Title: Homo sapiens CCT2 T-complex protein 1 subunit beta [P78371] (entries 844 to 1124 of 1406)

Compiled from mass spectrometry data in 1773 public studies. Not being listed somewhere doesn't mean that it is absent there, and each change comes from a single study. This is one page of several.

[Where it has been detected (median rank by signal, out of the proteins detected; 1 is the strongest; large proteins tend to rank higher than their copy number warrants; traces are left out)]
• stratum corneum; rank 570 of 3500 (1 study)
• lung alveoli; rank 400 of 1700 (1 study)
• placenta; rank 390 of 1600 (3 studies, 210 to 610)
• SCC-25 cells; rank 560 of 3300 (1 study)
• breast lobules; rank 290 of 900 (1 study)
• substantia nigra; rank 560 of 3200 (4 studies, 390 to 1000)
• kidney tubules; rank 700 of 5000 (1 study)
• bone marrow plasma cells; rank 700 of 4900 (2 studies, 640 to 760)
• tonsil; rank 600 of 3600 (2 studies, 510 to 680)
• pancreatic tumor stroma; rank 440 of 1900 (1 study)
• amnion; rank 460 of 2100 (1 study)
• sonicate fluid; rank 440 of 1900 (2 studies, 360 to 520)
• interventricular septum; rank 770 of 5400 (1 study)
• white matter; rank 460 of 2000 (6 studies, 150 to 560)
• mature scar; rank 390 of 1400 (1 study)
• dental pulp; rank 320 of 870 (1 study)
• aortic valve; rank 660 of 3800 (1 study)
• vestibular schwannoma; rank 260 of 530 (1 study)
• lymph node; rank 500 of 2000 (1 study)
• tear fluid; rank 580 of 2700 (6 studies, 160 to 760)
• MCF7-TR cells; rank 400 of 1300 (1 study)
• chorionic villi; rank 380 of 1100 (2 studies, 310 to 450)
• brain parenchyma; rank 270 of 570 (1 study)
• intermediate monocytes; rank 730 of 4100 (1 study)
• bile duct; rank 780 of 4600 (1 study)
• tumor interstitial fluid; rank 540 of 2200 (1 study)
• gingival epithelial cells; rank 390 of 1100 (1 study)
• left ventricle; rank 820 of 5000 (5 studies, 480 to 1100)
• alveoli; rank 440 of 1400 (1 study)
• myocardium; rank 630 of 2800 (1 study)
• carotid artery; rank 550 of 2200 (1 study)
• femoral artery; rank 730 of 3600 (1 study)
• right atrial appendage; rank 760 of 3900 (1 study)
• ovary; rank 730 of 3600 (2 studies, 520 to 940)
• thyroid; rank 540 of 1900 (3 studies, 470 to 610)
• epiretinal membrane; rank 420 of 1200 (1 study)
• premotor cortex; rank 750 of 3700 (1 study)
• infected red blood cells (Plasmodium falciparum with Homo sapiens); rank 550 of 1900 (1 study)
• brain capillary; rank 250 of 390 (1 study)
• decidua; rank 550 of 1900 (1 study)
• heart; rank 670 of 2800 (5 studies, 150 to 990)
• olfactory mucosa; rank 740 of 3300 (1 study)
• muscle-tendon tissue; rank 710 of 3000 (1 study)
• soleus muscle; rank 900 of 4700 (2 studies, 750 to 1000)
• cervix; rank 280 of 460 (1 study)
• skeletal muscle; rank 610 of 2100 (17 studies, middle half 500 to 800)
• cerebral arteries; rank 280 of 430 (1 study)
• appendix; rank 610 of 2000 (1 study)
• tear fluid and conjunctival cells; rank 450 of 1100 (1 study)
• motor cortex; rank 770 of 3000 (1 study)
• trigeminal ganglion; rank 670 of 2300 (1 study)
• leukocytes; rank 420 of 880 (1 study)
• type 2 skeletal muscle fibers; rank 630 of 1900 (1 study)
• seminal vesicle; rank 620 of 1800 (1 study)
• sputum; rank 680 of 2200 (2 studies, 560 to 800)
• gastric tumor stroma; rank 570 of 1500 (1 study)
• abdominal aorta; rank 360 of 600 (1 study)
• anus; rank 740 of 2600 (1 study)
• dermal interstitial fluid; rank 320 of 480 (1 study)
• skeletal muscle fibers; rank 710 of 2300 (6 studies, 500 to 1200)
• lymph node perfusate; rank 580 of 1500 (1 study)
• amniotic fluid cells; rank 750 of 2200 (2 studies, 450 to 1000)
• arterial media; rank 410 of 670 (1 study)
• nasal secretions; rank 590 of 1400 (1 study)
• right ventricle myocardium; rank 820 of 2600 (1 study)
• type 1 skeletal muscle fibers; rank 700 of 1900 (1 study)
• intestine; rank 780 of 2400 (2 studies, 650 to 920)
• duodenum; rank 590 of 1300 (2 studies, 540 to 650)
• drain fluid; rank 630 of 1500 (1 study)
• coronary artery; rank 510 of 880 (1 study)
• surgical drain fluid; rank 720 of 1700 (1 study)
• follicular fluid; rank 560 of 980 (1 study)
• intracellular in epithelial cells (Pseudomonas aeruginosa with Homo sapiens); rank 1200 of 4200 (1 study)
• bronchoalveolar lavage fluid; rank 1100 of 3300 (2 studies, 860 to 1300)
• temporal artery; rank 1200 of 4200 (1 study)
• occipital artery; rank 1300 of 4200 (1 study)
• CHP-212 cells; rank 850 of 1900 (1 study)
• gingival crevicular fluid (Homo sapiens with microbial community); rank 1000 of 2500 (1 study)
• blood serum; rank 760 of 1300 (1 study)
• urine; rank 1000 of 2100 (2 studies, 730 to 1300)
• left ventricle myocardium; rank 1200 of 2700 (2 studies, 680 to 1700)
• tubulointerstitium; rank 840 of 1300 (1 study)
• white blood cells; rank 1200 of 2100 (2 studies, 250 to 2200)
• outer annulus fibrosus; rank 1000 of 1500 (1 study)

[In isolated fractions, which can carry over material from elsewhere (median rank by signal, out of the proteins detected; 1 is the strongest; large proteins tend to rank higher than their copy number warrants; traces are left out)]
• NGP cells, plasma membrane; rank 17 of 5500 (1 study)
• K562 cells, lysosomal insoluble fraction; rank 21 of 3600 (1 study)
• MT-2 cells, culture medium (Homo sapiens with human T-lymphotropic virus 1); rank 11 of 830 (1 study)
• HEK293 cells, soluble fraction; rank 29 of 4300 (1 study)
• HEK293T cells, FUS droplets; rank 22 of 2400 (1 study)
• MIA PaCa-2 cells, membranes; rank 26 of 2300 (1 study)
• K562 cells, NP-40-soluble fraction; rank 41 of 5400 (1 study)
• HEK293F cells, cytoplasm; rank 46 of 5700 (1 study)
• MIHA cells, extracellular vesicles; rank 26 of 1800 (1 study)
• NCI-H358 cells in decellularized lung scaffold, extracellular matrix extract (Homo sapiens with Rattus norvegicus); rank 36 of 3000 (1 study)
• HEK293 cells, cytosol; rank 31 of 2200 (2 studies, 18 to 44)
• SU-DHL-5 cells, chromatin; rank 43 of 3400 (1 study)
• Jurkat cells, extracellular vesicles; rank 41 of 3100 (2 studies, 38 to 44)
• Expi293F cells, extracellular vesicles; rank 45 of 2900 (1 study)
• HCT116 cells, cytoplasm; rank 46 of 3000 (2 studies, 37 to 55)
• Huh7 cells, cytoplasm; rank 65 of 5700 (1 study)
• HEK293T cells, gel filtration complex fractions; rank 36 of 1500 (1 study)
• primary NK cells, extracellular vesicles; rank 41 of 1700 (1 study)
• apoptotic bodies, extracellular vesicles; rank 48 of 2200 (1 study)
• iPSC-derived cortical neurons, insoluble fraction; rank 58 of 3200 (1 study)
• LoVo cells, extracellular vesicles; rank 47 of 2000 (1 study)
• MHCC97L cells, extracellular vesicles; rank 42 of 1500 (1 study)
• C-33 A cells, cytoplasm; rank 56 of 2300 (1 study)
• HEK293T cells, microsomes; rank 96 of 6400 (1 study)
• U937 cells, culture medium; rank 56 of 2100 (1 study)
• HEK293F cells, cytosol; rank 66 of 2900 (1 study)
• KE-37 cells, centrosomes; rank 68 of 3000 (1 study)
• LAPC-4 cells, extracellular vesicles; rank 97 of 5600 (1 study)
• MHCCLM3 cells, extracellular vesicles; rank 52 of 1500 (1 study)
• SK-OV-3 cells, extracellular vesicles; rank 49 of 1200 (1 study)
• naive pluripotent stem cells, chromatin; rank 110 of 5600 (1 study)
• lung cancer cell lines, culture medium; rank 97 of 4100 (1 study)
• K562 cells, lysosomes; rank 93 of 3700 (1 study)
• fibroblasts, organelles (Homo sapiens with Murine respirovirus); rank 130 of 6700 (1 study)
• fibroblasts, organelles; rank 130 of 6700 (1 study)
• brain microvascular endothelial cells, extracellular vesicles (Homo sapiens with Escherichia coli); rank 56 of 1200 (1 study)
• HIPEC cells, extracellular vesicles (Homo sapiens with Human betaherpesvirus 5); rank 78 of 2300 (1 study)
• colorectal cancer cell lines, culture medium; rank 110 of 4100 (1 study)
• iPSC-derived motor neurons, synaptosomes; rank 97 of 3300 (1 study)
• Ewing sarcoma xenograft tumors, plasma membrane (Homo sapiens with Mus musculus); rank 74 of 1800 (1 study)
• K562 cells, extracellular vesicles; rank 72 of 1700 (2 studies, 57 to 88)
• fibroblasts, mitochondria; rank 85 of 2300 (1 study)
• fibroblasts, cytosol; rank 140 of 6100 (1 study)
• rhabdomyosarcoma cells, membranes; rank 120 of 4500 (1 study)
• fetal cortex cerebroids, soluble ECM fraction; rank 99 of 2800 (1 study)
• kidney organoids, cellular fraction; rank 120 of 4100 (1 study)
• PLB-985 cells, extracellular vesicles (Homo sapiens with Aspergillus fumigatus); rank 76 of 1500 (1 study)
• MT-2 cells, extracellular vesicles (Homo sapiens with human T-lymphotropic virus 1); rank 47 of 570 (1 study)
• MOLM-14 cells, extracellular vesicles; rank 100 of 2800 (1 study)
• fetal cortex cerebroids, cellular CHAPS-soluble fraction; rank 100 of 2700 (1 study)
• fibroblasts, cytosol (Homo sapiens with Murine respirovirus); rank 160 of 5900 (1 study)
• brain microvascular endothelial cells, culture medium; rank 84 of 1700 (1 study)
• MIA PaCa-2 cells, culture medium; rank 100 of 2600 (2 studies, 100 to 110)
• MDA-MB-231 cells, cell surface; rank 44 of 450 (1 study)
• 16HBE14o- cells, extracellular vesicles; rank 60 of 830 (1 study)
• SH-SY5Y cells, extracellular neuromelanin-like granules; rank 91 of 1900 (1 study)
• PLB-985 cells, extracellular vesicles; rank 82 of 1500 (1 study)
• BxPC-3 cells, extracellular vesicles; rank 130 of 3600 (2 studies, 68 to 190)
• H522 cells, culture medium; rank 76 of 1300 (1 study)
• IMR-90 cells, insoluble fraction; rank 180 of 7300 (1 study)
• NB-EBC1 cells, plasma membrane; rank 160 of 5000 (1 study)
• KG-1a cells, SMA-resistant membranes; rank 110 of 2700 (1 study)
• HIPEC cells, extracellular vesicles; rank 100 of 2200 (1 study)
• HEK293T cells, lysosomes; rank 120 of 2700 (1 study)
• pancreatic cancer cell lines, cell surface; rank 140 of 3600 (1 study)
• U2OS cells, mitochondria-enriched membranes; rank 140 of 3900 (1 study)
• MDA-MB-231 cells, sheddome supernatant; rank 110 of 2100 (1 study)
• iPSC-derived astrocytes, extracellular vesicles; rank 140 of 3600 (1 study)
• iPSC-derived astrocytes, extracellular vesicles (Homo sapiens with JC polyomavirus); rank 140 of 3600 (1 study)
• MDA-MB-231 cells, nucleus; rank 160 of 4600 (1 study)
• KM12L4a cells, culture medium; rank 130 of 2700 (1 study)
• SiHa cells, cytoplasm; rank 110 of 2200 (1 study)
• pancreatic cancer cell lines, nucleus; rank 130 of 2800 (1 study)
• virions (Human betaherpesvirus 5 with Homo sapiens); rank 120 of 2300 (2 studies)
• MOLM-13 cells, mitochondria; rank 120 of 2100 (1 study)
• cancer-associated fibroblasts, culture medium; rank 160 of 4100 (1 study)
• BEAS-2B cells, cytoplasm; rank 160 of 3800 (1 study)
• BLaER1 cells, chromatin; rank 180 of 4800 (1 study)
• H1703 cells, culture medium; rank 87 of 1100 (1 study)
• virions (Zaire ebolavirus with Homo sapiens); rank 150 of 3300 (1 study)
• SW1573 cells, culture medium; rank 83 of 970 (1 study)
• DiFi cells, extracellular nanoparticles; rank 97 of 1300 (1 study)
• LNCaP cells, extracellular vesicles; rank 170 of 3800 (1 study)
• JEG-3 cells, extracellular vesicles (Homo sapiens with Zika virus); rank 110 of 1600 (1 study)
• PANC-1 cells, extracellular vesicles; rank 140 of 2500 (1 study)
• HEK293 cells, extracellular vesicles; rank 78 of 770 (1 study)
• vascular smooth muscle cells, extracellular vesicles; rank 140 of 2300 (2 studies, 59 to 210)
• BxPC-3 cells, extracellular vesicles (Homo sapiens with Rattus norvegicus); rank 89 of 960 (1 study)
• HEK293T cells, culture medium; rank 120 of 1600 (1 study)
• HCT116 cells, membranes; rank 160 of 3100 (2 studies, 56 to 270)
• engineered vascular tissue, ECM-enriched extract (guanidine); rank 260 of 7800 (1 study)
• OE21 cells, culture medium; rank 100 of 1200 (1 study)
• trophectoderm stem cells, extracellular vesicles; rank 140 of 2300 (1 study)
• HCT116 cells, culture medium; rank 150 of 2400 (2 studies, 96 to 200)
• pancreatic cancer cell lines, culture medium; rank 160 of 2900 (2 studies, 91 to 230)
• MEG-01 cells, secretome; rank 140 of 2300 (1 study)
• glioblastoma cells, culture medium; rank 150 of 2300 (2 studies, 120 to 180)
• HUVEC, culture medium; rank 170 of 3100 (1 study)
• HEK293T cells, extracellular vesicles; rank 150 of 2300 (4 studies, 120 to 180)
• red blood cells, membranes; rank 85 of 770 (2 studies, 45 to 120)
• spinal cord, synaptoneurosomes; rank 230 of 5500 (1 study)
• angular gyrus, Sarkosyl-soluble fraction; rank 200 of 4000 (1 study)
• IGR37 cells, insoluble secretome fraction; rank 64 of 420 (1 study)
• MDA-MB-231 cells, membranes; rank 210 of 4300 (1 study)
• CD4+ T cells, extracellular vesicles; rank 100 of 1000 (1 study)
• SUIT-2 cells, culture medium; rank 140 of 1900 (1 study)
• seminal plasma, extracellular vesicles; rank 150 of 2200 (1 study)
• LN-308 cells, culture medium; rank 100 of 1100 (1 study)
• IMR-90 cells, lysosomes; rank 120 of 1300 (1 study)
• HT-29 cells, extracellular vesicles; rank 160 of 2300 (1 study)
• PANC-1 cells, culture medium; rank 160 of 2200 (2 studies, 89 to 230)
• A549 cells, early endosomes (Homo sapiens with Influenza A virus); rank 300 of 7400 (1 study)
• IMR-90 cells, soluble fraction; rank 290 of 7100 (1 study)
• SW480 cells, extracellular vesicles; rank 140 of 1600 (2 studies, 97 to 180)
• LoVo cells, culture medium; rank 160 of 2100 (1 study)
• kidney organoids, extracellular matrix; rank 210 of 3500 (1 study)
• Jurkat cells, SMA-resistant membranes; rank 140 of 1500 (1 study)
• engineered vascular tissue, soluble extract; rank 320 of 8100 (1 study)
• prostate cancer cells, culture medium; rank 210 of 3600 (2 studies, 200 to 230)
• stomach, ultrafiltrate below 10 kDa; rank 150 of 1700 (1 study)
• JEG-3 cells, extracellular vesicles; rank 140 of 1600 (1 study)
• retina, extracellular vesicles; rank 130 of 1300 (1 study)
• NCI-H2081 cells, culture medium; rank 140 of 1400 (1 study)
• RKO cells, culture medium; rank 170 of 2200 (1 study)
• HCT116 cells, mitochondria; rank 190 of 2700 (1 study)
• OMM2.5 cells, extracellular vesicles; rank 150 of 1600 (1 study)
• HNSCC cell lines, culture medium; rank 200 of 3000 (1 study)
• pancreatic stellate cells, culture medium; rank 170 of 2100 (1 study)
• RL95-2 cells, extracellular vesicles; rank 140 of 1400 (1 study)
• MDA-MB-231 cells, extracellular vesicles; rank 160 of 1800 (6 studies, 81 to 390)
• IMR-5 cells, plasma membrane; rank 260 of 4500 (1 study)
• platelets, extracellular vesicles; rank 110 of 810 (1 study)
• fibroblasts, nucleus (Homo sapiens with Murine respirovirus); rank 320 of 6600 (1 study)
• PC-3 cells, membranes; rank 260 of 4600 (1 study)
• fetal cortex cerebroids, insoluble extracellular matrix fraction; rank 200 of 2500 (1 study)
• HCT116 cells, extracellular vesicles; rank 140 of 1200 (2 studies, 100 to 170)
• H1650 cells, culture medium; rank 110 of 730 (1 study)
• NBL-S cells, plasma membrane; rank 270 of 4800 (1 study)
• 1411H cells, culture medium; rank 130 of 990 (1 study)
• COLO 205 cells, extracellular vesicles; rank 180 of 2100 (1 study)
• HD-MB03 cells, nucleus; rank 190 of 2200 (1 study)
• 16HBE14o- cells, microvesicles; rank 250 of 3800 (1 study)
• breast fibroblasts, extracellular vesicles; rank 140 of 1100 (1 study)
• pancreatic cancer stem cells, culture medium; rank 160 of 1400 (1 study)
• brain microvascular endothelial cells, extracellular vesicles; rank 160 of 1500 (3 studies, 89 to 210)
• fibroblasts, nucleus; rank 340 of 6600 (1 study)
• pancreatic cancer cells, culture medium; rank 150 of 1300 (1 study)
• HPDE cells, culture medium; rank 180 of 2000 (1 study)
• pancreatic ductal adenocarcinoma cells, secretome; rank 230 of 3100 (1 study)
• MDA-MB-231 cells, cytosol; rank 270 of 4200 (1 study)
• HEK293 cells, culture medium; rank 180 of 1900 (2 studies, 99 to 270)
• U2OS cells, microtubule-enriched residue; rank 220 of 2800 (1 study)
• iPSC-derived cardiac fibroblast matrix, decellularized extracellular matrix; rank 320 of 5700 (1 study)
• MDA-MB-231 cells, culture medium; rank 200 of 2300 (4 studies, 100 to 580)
• HEK293T cells, polyG inclusions; rank 96 of 520 (1 study)
• foreskin fibroblasts, cytoplasm; rank 330 of 5900 (1 study)
• U2OS cells, mitochondrial membranes; rank 260 of 3600 (1 study)
• HCT116 cells, nucleus; rank 240 of 3100 (4 studies, 87 to 690)
• H2228 cells, culture medium; rank 160 of 1300 (1 study)
• retina, RIPA buffer extract; rank 290 of 4600 (1 study)
• vascular smooth muscle cells, extracellular matrix; rank 94 of 480 (1 study)
• HEK293 cells, mitochondria; rank 240 of 3100 (6 studies, 74 to 910)
• A549 cells, late endosomes (Homo sapiens with Influenza A virus); rank 370 of 7200 (1 study)
• MCF-7 cells, extracellular vesicles; rank 200 of 2000 (4 studies, 50 to 230)
• cerebral cortex, microvessels; rank 340 of 6100 (1 study)
• HEK293 cells, nucleoplasm; rank 270 of 3700 (2 studies, 260 to 280)
• colorectal cancer organoids, culture medium; rank 270 of 3700 (1 study)
• C91/PL cells, virions (Homo sapiens with Human T-lymphotropic virus 1); rank 220 of 2100 (1 study)
• HT-29 cells, culture medium; rank 220 of 2200 (1 study)
• 786-O cells, extracellular vesicles; rank 120 of 690 (1 study)
• MDA-MB-231 cells, exosomes; rank 110 of 530 (1 study)
• cerebral cortex, synaptoneurosomes; rank 360 of 5400 (1 study)
• COLO 205 cells, culture medium; rank 230 of 2200 (1 study)
• Caco-2 cells, culture medium; rank 230 of 2100 (2 studies, 200 to 250)
• Caco-2 cells, extracellular vesicles; rank 200 of 1700 (1 study)
• HEK293F cells, microsomes; rank 300 of 3500 (1 study)
• AGS cells, extracellular vesicles; rank 190 of 1400 (1 study)
• 16HBE14o- cells, microvesicles (Homo sapiens with Mycobacteroides abscessus); rank 340 of 4500 (1 study)
• BEAS-2B cells, nucleus; rank 310 of 3600 (1 study)
• SHEP21N cells, membranes; rank 290 of 3200 (1 study)
• endothelial cells, soluble fraction; rank 120 of 530 (1 study)
• SH-SY5Y cells, plasma membrane; rank 350 of 4600 (1 study)
• substantia nigra pars compacta, neuromelanin granules; rank 180 of 1200 (1 study)
• liver, microsomes; rank 320 of 3800 (1 study)
• Man-13 embryonic stem cells, culture medium; rank 250 of 2300 (1 study)
• HS-5 cells, culture medium; rank 230 of 1900 (1 study)
• PC-3 cells, extracellular vesicles; rank 250 of 2300 (2 studies, 250 to 260)
• Kelly cells, plasma membrane; rank 310 of 3400 (1 study)
• AC16 cells, extracellular vesicles; rank 240 of 2000 (1 study)
• breast cancer bone metastatic cells, Dact1 condensates; rank 180 of 1100 (1 study)
• hemodialysis filter membrane eluate, eluate; rank 170 of 1000 (1 study)
• placental mesenchymal stromal cells, extracellular vesicles; rank 160 of 880 (1 study)
• HCC4018 cells, culture medium; rank 210 of 1500 (1 study)
• stomach, ultrafiltrate fraction (<10 kDa); rank 110 of 410 (1 study)
• AGS cells, extracellular vesicles (Homo sapiens with Helicobacter pylori); rank 220 of 1600 (1 study)
• endothelial cells, extracellular vesicles; rank 180 of 1100 (1 study)
• MDA-MB-468 cells, culture medium; rank 270 of 2400 (1 study)